Fbxo10 (F-box only protein 10) in Mus musculus

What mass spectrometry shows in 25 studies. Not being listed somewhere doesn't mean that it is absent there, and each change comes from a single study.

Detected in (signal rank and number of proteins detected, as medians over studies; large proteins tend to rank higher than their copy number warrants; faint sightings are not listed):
• quadriceps muscle	rank 680 of 3100 (1 study)
• primary neurons	rank 3100 of 9200 (1 study)
• NSC-34 cells	rank 2600 of 6300 (1 study)
• cortical astrocytes	rank 2800 of 6500 (1 study)
• hippocampus	rank 3600 of 7800 (2 studies, 2300 to 4800)
• mini-oocytes	rank 3400 of 6000 (1 study)
• cerebral cortex	rank 4100 of 7900 (2 studies, 2500 to 5700)
• hypothalamus	rank 4000 of 6700 (4 studies, 2500 to 4800)
• liver	rank 4000 of 6400 (3 studies, 2800 to 5500)
• thalamus	rank 4800 of 8800 (1 study)
• kidney	rank 5600 of 11000 (1 study)
• brain	rank 5000 of 8300 (5 studies, 4900 to 5400)
• somites	rank 4900 of 7800 (1 study)
• posterior presomitic mesoderm	rank 4800 of 7400 (1 study)
• anterior presomitic mesoderm	rank 5200 of 7800 (1 study)
• cortical neurons	rank 5600 of 8600 (1 study)
• glomeruli	rank 6700 of 9700 (1 study)

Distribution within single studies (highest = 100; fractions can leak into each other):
• fractions of neural stem cells: cytosol 100, whole 67, nucleus 29

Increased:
• osmotic stress (sucrose 450 mosm/L, 24 h) vs control medium, both mock transfected [mouse embryonic fibroblast (MEF) cells]: 3.8x (n=5)

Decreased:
• zygotene vs leptotene spermatocytes [sorted male germ cells from mouse testis]: 2.4x (n=3)

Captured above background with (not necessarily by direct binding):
• Anxa1-Cre APEX2 pull-down vs Cre-negative control, Lrrk2 G2019S vehicle [streptavidin pull-downs of APEX2-biotinylated proteins from the substantia nigra pars compacta of adult mice with Anxa1-Cre-targeted dopamine neurons]: 6x (n=3)

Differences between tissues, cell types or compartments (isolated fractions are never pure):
• kidney vs brain [Mus musculus]: 1.6x lower (n=2)
• liver vs brain [Mus musculus]: 1.6x lower (n=2)
• nucleus vs whole cell input [mouse neural stem cells]: 2.3x lower (n=4)
• nucleus vs cytosol [mouse neural stem cells]: 3.4x lower (n=4)

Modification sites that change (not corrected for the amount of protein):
• S338 phosphorylation (Q7TQF2): dexamethasone vs untreated, both unstimulated [mouse 3T3-L1 adipocytes differentiated in culture]: 4.9x lower (n=4)